Title: Toll-like receptor 9 (Tlr9) in Mus musculus

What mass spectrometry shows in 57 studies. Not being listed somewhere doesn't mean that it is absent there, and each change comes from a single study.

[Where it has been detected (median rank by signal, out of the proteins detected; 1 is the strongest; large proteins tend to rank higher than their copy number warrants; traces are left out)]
dorsal root ganglion macrophages	#590 of 1900 (1 study)
spleen B cells	#1300 of 5900 (2 studies, 1200 to 1400)
preosteoclasts	#1500 of 5600 (1 study)
spinal cord macrophages	#1900 of 8400 (1 study)
microglia	#1800 of 6300 (7 studies, 1100 to 3100)
B cells	#1800 of 6000 (3 studies, 1400 to 2100)
fetal liver HSPCs	#1500 of 3800 (1 study)
activated B cells	#2200 of 7800 (2 studies, 1600 to 2800)
marginal zone B cells	#2100 of 4900 (1 study)
splenic marginal zone B cells	#2100 of 4900 (1 study)
splenic red pulp macrophages	#2500 of 6400 (1 study)
MutuDC cells	#2500 of 6400 (1 study)
bone marrow-derived macrophages	#2500 of 6300 (6 studies, 1100 to 4200)
blood myeloid cells	#2700 of 6000 (1 study)
spleen	#3000 of 5700 (8 studies, middle half 2300 to 3700)
AML cells	#3000 of 5600 (1 study)
peritoneal mast cells	#2800 of 4700 (1 study)
bone marrow monocytes	#2600 of 4100 (1 study)
small intestine	#3500 of 6900 (1 study)
immortalized bone marrow-derived macrophages	#3100 of 4900 (1 study)
J774A.1 cells	#3700 of 5900 (1 study)
IMG microglial cells	#4400 of 8100 (1 study)
bone marrow inflammatory monocytes	#4000 of 6700 (1 study)
cultured microglia	#4500 of 7000 (1 study)
visceral adipose tissue	#5200 of 8700 (1 study)
CD8+ T cells	#5100 of 7700 (1 study)
subcutaneous adipose tissue	#5600 of 8700 (1 study)
colon	#5800 of 8800 (1 study)

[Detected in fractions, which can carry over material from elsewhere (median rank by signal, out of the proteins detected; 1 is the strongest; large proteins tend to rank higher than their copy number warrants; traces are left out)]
spleen, integral membranes	#230 of 2200 (1 study)
bone marrow, membranes	#1300 of 8500 (1 study)

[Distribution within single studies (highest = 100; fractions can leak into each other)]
microglia 100, cultured microglia 14, BV-2 cells 4

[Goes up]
Myc knockout vs control, in splenic follicular B cells from mice, sorted and activated in culture with anti-IgM and IL-4 for 24 h: 1.6× (n=3)
Compound 27 Elovl1 inhibitor (7 days) vs vehicle, in membrane fraction of bone marrow cells from INR leukemic mice co-cultured with bone marrow endothelial cells: 2.2× (n=3)
LPS (12 h) vs untreated, in immortalised bone marrow-derived macrophages (iBMDM) from mice, control sgRNA: 1.7× (n=4)
LPS (24 h) vs untreated, in immortalized mouse macrophages (wild type): 11× (n=3)
hepatocyte-specific Atg7 knockout vs control, in cytoplasmic fraction of livers from 3-month-old C57BL/6 mice: 4.6×
bleomycin-induced fibrosis at day 28 vs healthy day 0, in lung tissue of mice: 2.2× (n=4)
LPS (100 ng/ml, 24 h) vs untrained, in macrophages differentiated in culture from mouse Hoxb8 progenitors with M-CSF: 2.9× (n=4)
poly(I:C) (10 µg/ml, 24 h) vs untrained, in macrophages differentiated in culture from mouse Hoxb8 progenitors with M-CSF: 2.9× (n=4)
IFN-γ activation vs resting, in phagosomes isolated from RAW264.7 mouse macrophages: 15× (n=3)
LPS vs untreated, in ROSA control knockout cells, in RAW264.7-Dox-Cas9 mouse macrophage cells with Cas9 induced by doxycycline: 2.1× (n=3)
4 weeks vs 1 week of age, in spleen of C57BL/6J mice: 3.3× (n=10)

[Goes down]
LPS + IL-4 stimulation vs naive, in primary B cells from mouse lymph nodes, activated in culture: 1.5× (n=3)
activated vs naive, in primary B cells from mouse lymph nodes: 3.9× (n=3)
TLR9 ligand added vs none, in wild-type B cells stimulated with anti-IgM and anti-CD40, in splenic CD23+ B cells from mice, purified and stimulated in vitro: 1.7× (n=4)
TLR9 ligand added vs none, in Rock1 knockout B cells stimulated with anti-IgM and anti-CD40, in splenic CD23+ B cells from mice, purified and stimulated in vitro: 1.6× (n=4)
anti-CD40 + IL-4 (40 h) vs naive, in B cells purified from lymph nodes of adult C57BL/6 mice: 1.8× (n=3)
anti-IgM (40 h) vs naive, in B cells purified from lymph nodes of adult C57BL/6 mice: 1.7× (n=3)
anti-IgM + anti-CD40 (40 h) vs naive, in B cells purified from lymph nodes of adult C57BL/6 mice: 2.3× (n=3)
anti-IgM + anti-CD40 + IL-4 (40 h) vs naive, in B cells purified from lymph nodes of adult C57BL/6 mice: 4.4× (n=3)
anti-IgM + IL-4 (40 h) vs naive, in B cells purified from lymph nodes of adult C57BL/6 mice: 2.8× (n=3)
chronic inflammation vs control, in CD11b-low precursors, in Ly6C-high CD11b-low monocytes (homeostatic osteoclast precursors) sorted from bone marrow of mice: 1.5× (n=4)
CCDC134 knockout vs control sgRen, in Hoxb8-immortalized myeloid progenitors from C57BL/6 mice differentiated into macrophages in culture: 3× (n=4)
cold (5 °C) vs thermoneutral (30 °C), 3 weeks, in subcutaneous white adipose tissue of male C57BL/6J mice: 1.5× (n=5)

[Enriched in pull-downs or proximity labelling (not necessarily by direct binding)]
biotin added vs no biotin, after yeast cell uptake, in streptavidin pull-downs from mouse MuTuDC dendritic cells expressing TurboID-IRAP: quantified only in with biotin (n=4)

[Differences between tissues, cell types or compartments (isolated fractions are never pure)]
CD11b-high vs CD11b-low precursors, both from control mice, in Mus musculus bone marrow monocytes: 1.6× higher (n=4)
pDC vs cDC1, in Mus musculus: 1.6× higher (n=4)
thymus vs spleen, in Mus musculus: quantified only in spleen (n=3)

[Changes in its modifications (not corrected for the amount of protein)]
S423 phosphorylation (Q9EQU3): insulin (100 nM, 10 min) vs no insulin, in control cells, in mouse 3T3-L1 adipocytes differentiated in culture: 12× higher (n=6)
S423 phosphorylation (Q9EQU3): insulin (100 nM, 10 min) vs no insulin, in dexamethasone-treated cells, in mouse 3T3-L1 adipocytes differentiated in culture: 6.2× higher (n=4)
S423 phosphorylation (Q9EQU3): insulin (100 nM, 10 min) vs no insulin, in TNF-treated cells, in mouse 3T3-L1 adipocytes differentiated in culture: 12× higher (n=4)
S423 phosphorylation (Q9EQU3): insulin (100 nM, 10 min) vs no insulin, in MPQ-treated cells, in mouse 3T3-L1 adipocytes differentiated in culture: 7.3× higher (n=4); this study has 3 more such comparisons